Homo sapiens HMBS – Porphobilinogen deaminase [P08397] (entries 1 to 236 of 710)

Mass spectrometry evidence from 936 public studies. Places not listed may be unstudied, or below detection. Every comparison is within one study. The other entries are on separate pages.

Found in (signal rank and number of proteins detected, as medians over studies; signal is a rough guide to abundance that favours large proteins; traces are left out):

• bone marrow reticulocytes; no. 30 of 1700 (1 study)
• reticulocytes; no. 28 of 1200 (1 study)
• SU-DIPGXIII cells; no. 98 of 2600 (1 study)
• pelvis bone marrow; no. 180 of 5500 (1 study)
• imBMEP-A cells; no. 150 of 3500 (1 study)
• pelvis; no. 270 of 5400 (1 study)
• red blood cells; no. 120 of 490 (9 studies, middle half 93 to 150)
• vertebra; no. 400 of 5700 (1 study)
• vertebra bone marrow; no. 390 of 5400 (1 study)
• 143B cells; no. 380 of 4500 (1 study)
• H460 cells; no. 470 of 6500 (1 study)
• blood; no. 180 of 950 (3 studies, 180 to 280)
• skull bone marrow; no. 410 of 4300 (1 study)
• QBI-293 cells; no. 550 of 7000 (1 study)
• HEK293T cells (Homo sapiens with Severe acute respiratory syndrome coronavirus 2); no. 500 of 5200 (1 study)
• epithelial cells; no. 460 of 2900 (1 study)
• K562 cells; no. 690 of 5900 (23 studies, middle half 460 to 930)
• hematopoietic stem cells; no. 530 of 3500 (1 study)
• intervertebral disc; no. 340 of 1400 (1 study)
• HEL92.1.7 cells; no. 820 of 5800 (1 study)
• LNCaP AI cells; no. 900 of 6700 (1 study)
• HEL cells; no. 820 of 5500 (1 study)
• lymph node perfusate; no. 430 of 1500 (1 study)
• vertebral bone marrow; no. 320 of 760 (1 study)
• thoracic aorta; no. 960 of 6800 (1 study)
• cancer cell lines; no. 980 of 6900 (2 studies, 940 to 1000)
• thrombus; no. 500 of 1800 (2 studies, 470 to 520)
• low-grade serous ovarian cancer cells; no. 720 of 3400 (1 study)
• mammary epithelial and breast cancer cell lines; no. 840 of 4300 (1 study)
• 1321N1 cells; no. 1300 of 11000 (1 study)
• prostate tumor orthograft (Homo sapiens with Mus musculus); no. 710 of 3000 (1 study)
• differentiated neural progenitor cells; no. 1000 of 5900 (1 study)
• LS1034 cells; no. 1200 of 7900 (1 study)
• urothelial cells; no. 1200 of 7500 (1 study)
• urothelial cells (Homo sapiens with BK polyomavirus); no. 1200 of 7500 (1 study)
• SW1463 cells; no. 1400 of 8600 (1 study)
• telencephalic organoids; no. 1100 of 5900 (1 study)
• A549-ACE2 cells (Homo sapiens with Severe acute respiratory syndrome coronavirus 2); no. 1100 of 5700 (3 studies, 1100 to 2400)
• RC-K8 cells; no. 1300 of 7800 (1 study)
• skull; no. 1000 of 4200 (2 studies, 470 to 1500)
• A549-ACE2 cells; no. 1200 of 5700 (3 studies, 1200 to 2400)
• SNU-C5 cells (Homo sapiens with Escherichia coli); no. 1500 of 9100 (1 study)
• prostate cancer cells; no. 1400 of 8400 (2 studies, 1300 to 1600)
• 1BR3-hTERT cells; no. 1400 of 7400 (1 study)
• ACH-3P cells; no. 810 of 2600 (1 study)
• patient-derived tumoroids; no. 1300 of 6600 (1 study)
• T-ALL cells; no. 1400 of 7500 (1 study)
• SET-2 cells; no. 1200 of 5900 (1 study)
• colorectal cancer organoids; no. 1300 of 6300 (2 studies, 730 to 1800)
• SNU-C5 cells; no. 1400 of 8000 (1 study)
• HMy2.C1R cells; no. 1400 of 7700 (1 study)
• LM2 cells; no. 1400 of 7400 (1 study)
• MEL202 R625G-DEG cells; no. 1500 of 7900 (1 study)
• SK-N-BE(2) cells; no. 1400 of 6600 (2 studies)
• LS180 cells; no. 1800 of 11000 (1 study)
• MKN cells; no. 810 of 2200 (1 study)
• hESC-derived organoids; no. 1500 of 7200 (1 study)
• MCF7 and T47D cells; no. 1500 of 7400 (1 study)
• WM239A cells; no. 1500 of 7200 (1 study)
• subcutaneous adipose tissue; no. 1100 of 3900 (3 studies, 1100 to 1500)
• HCC1937 cells; no. 1100 of 4100 (1 study)
• renal proximal tubular epithelial cells (Homo sapiens with BK polyomavirus); no. 1500 of 7500 (1 study)
• SW620 cells; no. 1500 of 6500 (5 studies, 1200 to 4000)
• OE19 cells; no. 1000 of 3200 (1 study)
• T2 cells; no. 1200 of 4700 (1 study)
• drain fluid; no. 700 of 1500 (1 study)
• renal proximal tubular epithelial cells; no. 1600 of 7500 (1 study)
• mesenchymal stem cells; no. 1500 of 6900 (2 studies, 1100 to 2000)
• HEK293T cells (Homo sapiens with Human immunodeficiency virus 1); no. 560 of 880 (1 study)
• THP-1 macrophages (Homo sapiens with Vaccinia virus); no. 1600 of 7200 (1 study)
• SK-N-BE(2) cells (Homo sapiens with Human alphaherpesvirus 3); no. 1400 of 5600 (1 study)
• SNU-475 cells; no. 610 of 1000 (1 study)
• mammary xenograft tumor (Homo sapiens with Mus musculus); no. 1700 of 8100 (1 study)
• cervical squamous cell carcinoma cells; no. 1500 of 6300 (1 study)
• HEK293T cells; no. 1400 of 5300 (43 studies, middle half 980 to 2000)
• THP-1 cells (Homo sapiens with Semliki Forest virus); no. 1300 of 4900 (1 study)
• cultured breast cell line; no. 1600 of 6900 (1 study)
• VL-17A cells; no. 1500 of 6100 (1 study)
• H4 cells; no. 1400 of 5100 (1 study)
• HaCaT cells; no. 1500 of 5800 (5 studies, 1100 to 2400)
• A549 cells (Homo sapiens with Simian adenovirus Y25 with Severe acute respiratory syndrome coronavirus 2); no. 1600 of 6400 (1 study)
• HaCaT cells (Homo sapiens with Human alphaherpesvirus 1); no. 1500 of 5800 (1 study)
• lymphoma cell lines; no. 1900 of 9100 (1 study)
• OPM-2 cells; no. 1800 of 8100 (1 study)
• WPMY-1 cells; no. 1100 of 3100 (1 study)
• LNCaP cells; no. 1500 of 5000 (8 studies, middle half 1300 to 1700)
• C1R cells; no. 980 of 2200 (1 study)
• OCI-AML3 cells; no. 1400 of 4300 (3 studies, 1300 to 1500)
• leukemic stem/progenitor cells; no. 1800 of 7800 (1 study)
• Caco-2 cells (Homo sapiens with Severe acute respiratory syndrome coronavirus 2); no. 1500 of 5100 (4 studies, 680 to 2200)
• luminal progenitor cells; no. 1600 of 5800 (1 study)
• Merkel cell carcinoma xenograft tumor (Homo sapiens with Mus musculus); no. 2200 of 11000 (1 study)
• LP-1 cells; no. 1900 of 8100 (1 study)
• bile; no. 950 of 2000 (2 studies, 650 to 1300)
• 22Rv1 cells; no. 1500 of 5100 (8 studies, middle half 1400 to 1800)
• iPSC-derived neuronal cells; no. 1900 of 7600 (1 study)
• Huh7 xenograft tumor (Homo sapiens with Mus musculus); no. 1400 of 4400 (1 study)
• double-positive cells; no. 1600 of 5800 (1 study)
• GSC456 glioblastoma stem cells; no. 1800 of 7000 (1 study)
• EBC-1 cells; no. 1500 of 5000 (2 studies, 1400 to 1700)
• mural thrombus; no. 900 of 1700 (1 study)
• neurons; no. 1700 of 5800 (1 study)
• induced pluripotent stem cells; no. 1900 of 7500 (16 studies, middle half 1400 to 2400)
• AMO-1 cells; no. 1400 of 3900 (2 studies, 1300 to 1500)
• HCT116 cells; no. 1600 of 5400 (32 studies, middle half 1300 to 2000)
• MDA-MB-468 cells; no. 1700 of 5600 (5 studies, 1400 to 2300)
• iPSC-derived neural stem cells; no. 860 of 1500 (1 study)
• SK-N-SH cells (Homo sapiens with Severe acute respiratory syndrome coronavirus 2); no. 1500 of 4600 (1 study)
• enteroids; no. 1800 of 6300 (1 study)
• HAP1 cells; no. 1900 of 7000 (12 studies, middle half 1700 to 2400)
• SKM-1 cells; no. 1700 of 6000 (1 study)
• DLD-1 cells; no. 1500 of 4200 (8 studies, middle half 1300 to 1700)
• iPSC-derived myoblasts; no. 1700 of 5700 (1 study)
• 293T cells (Homo sapiens with Severe acute respiratory syndrome coronavirus 2); no. 2000 of 7600 (1 study)
• MCF-7 cells; no. 1500 of 4600 (31 studies, middle half 1200 to 1900)
• HEK293 cells; no. 1800 of 6500 (40 studies, middle half 1500 to 2300)
• mesangial cells; no. 1900 of 6800 (1 study)
• infected red blood cells (Plasmodium falciparum with Homo sapiens); no. 1000 of 1900 (1 study)
• fibroblasts; no. 1900 of 7000 (2 studies, 1400 to 2400)
• triple-negative breast cancer cells; no. 1100 of 2300 (1 study)
• neuroblastoma cells; no. 1400 of 3800 (1 study)
• Jurkat cells; no. 1800 of 6200 (17 studies, middle half 1400 to 2100)
• NB4 cells; no. 1600 of 4900 (2 studies, 1500 to 1700)
• IMR-90 cells; no. 2000 of 7500 (1 study)
• bone marrow plasma cells; no. 1600 of 4900 (2 studies, 1200 to 2100)
• 293T cells; no. 1700 of 5400 (2 studies, 1400 to 2000)
• T47D cells; no. 1700 of 5200 (6 studies, 920 to 2100)
• A431/CCKBR cells; no. 1400 of 3500 (1 study)
• pancreatic stellate cells; no. 1500 of 4200 (1 study)
• Flp-In 293 cells; no. 2000 of 7700 (1 study)
• THP-1 cells; no. 1600 of 5000 (16 studies, middle half 1100 to 2200)
• NCI-H292 cells; no. 1800 of 6000 (1 study)
• skin organoid epidermis; no. 2000 of 7100 (1 study)
• A2780 cells; no. 2000 of 7300 (3 studies, 670 to 2800)
• MRC-5 cells (Homo sapiens with Simian adenovirus Y25 with Severe acute respiratory syndrome coronavirus 2); no. 1800 of 5900 (1 study)
• intervertebral disc (Homo sapiens with Mycobacterium tuberculosis); no. 870 of 1400 (1 study)
• skeletal muscle; no. 1500 of 4200 (3 studies, 1300 to 2500)
• UT-7 cells; no. 1800 of 5900 (1 study)
• KG-1a cells; no. 1800 of 6000 (1 study)
• CHME3 cells; no. 1400 of 3800 (1 study)
• H441 cells; no. 2100 of 7700 (2 studies, 2000 to 2100)
• hTERT RPE-1 cells; no. 2000 of 7100 (3 studies, 1600 to 2300)
• peripheral blood leukemia cells; no. 1800 of 5600 (3 studies, 1500 to 2100)
• GP2d cells; no. 1900 of 6200 (1 study)
• pancreatic duct-like organoids; no. 1700 of 5200 (2 studies)
• A549 cells (Homo sapiens with Influenza A virus); no. 2000 of 7100 (4 studies, 1700 to 4300)
• HFFF-TERT fibroblasts; no. 2000 of 6900 (2 studies, 1500 to 2400)
• MM.1S cells; no. 1800 of 5600 (8 studies, middle half 1800 to 1900)
• iPSC-derived astrocytes (Homo sapiens with JC polyomavirus); no. 2100 of 7600 (1 study)
• OECM-1 cells; no. 2000 of 6700 (1 study)
• MOLT-4 cells; no. 1800 of 5600 (2 studies, 1700 to 1900)
• COR-L24 cells; no. 2200 of 8500 (1 study)
• peripheral blood AML blasts; no. 1800 of 5500 (1 study)
• Ramos cells; no. 1800 of 5500 (4 studies, 1600 to 2500)
• SNU-423 cells; no. 2000 of 6600 (1 study)
• AC16 cells (Homo sapiens with Severe acute respiratory syndrome coronavirus 2); no. 1600 of 4400 (1 study)
• BJ fibroblasts; no. 1200 of 2500 (1 study)
• Mono-Mac-6 cells; no. 1900 of 6000 (1 study)
• HPAC cells; no. 1900 of 6100 (1 study)
• HFFF-TERT fibroblasts (Homo sapiens with Vaccinia virus); no. 2100 of 6900 (2 studies, 1600 to 2500)
• OCI-AML2 cells; no. 1800 of 5200 (2 studies, 1400 to 2200)
• SK-MEL-28 cells; no. 2600 of 11000 (1 study)
• ovarian clear cell carcinoma cells; no. 1900 of 6100 (1 study)
• Caco-2 cells; no. 1700 of 4900 (6 studies, 1200 to 2200)
• JSQ-3 cells; no. 1400 of 3300 (1 study)
• VCaP cells; no. 2000 of 6300 (2 studies, 1800 to 2100)
• BeWo b30 cells; no. 1600 of 4000 (1 study)
• A549-hACE2 cells (Homo sapiens with Severe acute respiratory syndrome coronavirus 2); no. 2000 of 6700 (1 study)
• NCI-H1568 cells; no. 2100 of 7200 (1 study)
• mobilized peripheral blood CD34+ cells; no. 2300 of 8300 (1 study)
• NALM-6 cells; no. 2300 of 8100 (1 study)
• SH-SY5Y cells; no. 2200 of 7500 (12 studies, middle half 1900 to 2400)
• MM6 cells; no. 1900 of 5900 (1 study)
• intestinal epithelial cell monolayers; no. 1800 of 5500 (1 study)
• PSN1 cells; no. 2400 of 8900 (1 study)
• iPSC-derived neural stem cells (Homo sapiens with Dengue virus); no. 970 of 1500 (1 study)
• SaOS-2 cells; no. 2100 of 7000 (1 study)
• iPSC-derived neurons; no. 2100 of 6900 (5 studies, 1600 to 4900)
• lymphoblastoid cells; no. 1500 of 3600 (2 studies)
• SK-MEL-2 cells; no. 2000 of 6600 (1 study)
• A549-hACE2 cells; no. 2100 of 6700 (1 study)
• synovial membrane; no. 2100 of 7000 (1 study)
• U251 cells; no. 2100 of 6600 (2 studies, 2000 to 2100)
• HT-29 cells; no. 2200 of 7500 (5 studies, 1200 to 2600)
• prostate cancer organoids; no. 2100 of 7100 (1 study)
• SQ20B cells; no. 1400 of 3200 (1 study)
• HFFF2 cells; no. 2100 of 6700 (1 study)
• MCF10A cells; no. 2000 of 6400 (6 studies, 1800 to 3200)
• cultured cancer cells; no. 2300 of 8300 (1 study)
• iPSC-derived neural stem cells (Homo sapiens with Zika virus); no. 990 of 1500 (1 study)
• skeletal muscle fibers; no. 1400 of 2800 (2 studies, 780 to 1900)
• aortic smooth muscle cells; no. 1900 of 5300 (1 study)
• THP-1 macrophages; no. 1800 of 4900 (7 studies, 1300 to 3100)
• surgical drain fluid; no. 1100 of 1700 (1 study)
• A375 cells; no. 2000 of 6000 (12 studies, middle half 1200 to 2500)
• HEK293 Flp-In cells; no. 2400 of 8400 (1 study)
• AsPC-1 cells; no. 1900 of 5300 (2 studies, 1800 to 2000)
• CD34+ hematopoietic stem/progenitor cells; no. 2200 of 7000 (1 study)
• Ishikawa cells; no. 1900 of 5400 (2 studies, 1400 to 2400)
• A549 cells (Homo sapiens with Severe acute respiratory syndrome coronavirus 2); no. 1800 of 4500 (3 studies, 1600 to 2300)
• hepatic progenitor cells; no. 1500 of 3400 (1 study)
• iPSC-derived endothelial cells; no. 2100 of 6700 (1 study)
• SD-1 cells; no. 2000 of 5700 (1 study)
• Expi293F cells; no. 1500 of 3400 (1 study)
• MDA-MB-231 cells; no. 1800 of 4900 (27 studies, middle half 1700 to 2300)
• HPAF-II cells; no. 1800 of 4900 (1 study)
• blood neutrophils; no. 1600 of 3500 (2 studies, 1300 to 1800)
• SEM cells; no. 2400 of 8100 (1 study)
• trophectoderm-like cells; no. 2500 of 8600 (1 study)
• RKO cells; no. 2000 of 5900 (7 studies, 1400 to 4100)
• SiHa cells (Homo sapiens with Human papillomavirus type 16); no. 1700 of 3900 (1 study)
• pancreatic neuroendocrine neoplasm; no. 2200 of 7000 (1 study)
• dermal microvascular endothelial cells; no. 2200 of 6700 (2 studies)
• PC-3 cells; no. 2200 of 6600 (8 studies, middle half 1800 to 2600)
• iPS cells; no. 1700 of 3800 (4 studies, 1300 to 3000)
• sonicate fluid; no. 1400 of 2700 (1 study)
• MV4-11 cells; no. 2100 of 6300 (6 studies, 1700 to 3600)
• ME-1 cells; no. 2100 of 5800 (1 study)
• OCI-AML5 cells; no. 2100 of 5900 (1 study)
• gastric cancer cell lines; no. 2300 of 7500 (1 study)
• SU.86.86 cells; no. 2400 of 7900 (1 study)
• NCI-H1975 cells; no. 2000 of 5500 (2 studies, 1900 to 2100)
• Hep3B2.1-7 cells; no. 2200 of 6600 (1 study)
• Capan-2 cells; no. 1600 of 3600 (2 studies, 1300 to 1900)
• H9 embryonic stem cells; no. 1800 of 4600 (1 study)
• SUM159PT cells; no. 2000 of 5600 (5 studies, 1700 to 3100)
• MDA-MB-415 cells; no. 1700 of 4000 (1 study)
• acute myeloid leukemia cells; no. 1800 of 4300 (1 study)
• neural progenitor cells; no. 2400 of 7300 (3 studies, 1400 to 3200)
• embryonic stem cells; no. 2300 of 7200 (5 studies, 1200 to 3400)
• microglia; no. 2300 of 7200 (1 study)
• MCF7-TR cells; no. 1500 of 3100 (1 study)
• low-grade serous ovarian carcinoma cell lines; no. 2100 of 5500 (1 study)
• NUGC cells; no. 1300 of 2200 (1 study)
• A549 cells (Homo sapiens with Influenza B virus); no. 2000 of 5300 (1 study)
• fibroblasts (Homo sapiens with Murine respirovirus); no. 2400 of 7300 (1 study)